**GM3 34:0;O2**

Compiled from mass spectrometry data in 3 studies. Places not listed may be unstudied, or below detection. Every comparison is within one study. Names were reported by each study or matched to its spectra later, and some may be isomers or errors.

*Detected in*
• aortic valve (Homo sapiens) | 1 study
• RCC4 cells (Homo sapiens) | 1 study
• retina (Mus musculus) | 1 study

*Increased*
• calcific vs mildly diseased section — tricuspid aortic valve tissue from female patients with fibro-calcific aortic valve disease — 3.7x (n=6)